== PHIKZ270 (Q8SCP2), Pseudomonas phage phiKZ ==

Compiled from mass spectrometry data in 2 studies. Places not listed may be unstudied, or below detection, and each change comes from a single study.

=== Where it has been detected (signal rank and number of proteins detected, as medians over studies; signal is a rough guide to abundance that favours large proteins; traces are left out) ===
• cultured cells (Pseudomonas aeruginosa with Pseudomonas phage phiKZ)	no. 1000 of 3000 (2 studies, 340 to 1700)

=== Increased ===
• Pseudomonas aeruginosa cells grown in culture; phiKZ infection (5 min) vs uninfected, without Juk: 13x (n=3)

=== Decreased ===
• Pseudomonas aeruginosa cells grown in culture; Juk-expressing vs Juk-lacking cells, both infected with phiKZ for 5 min: 3.7x (n=3)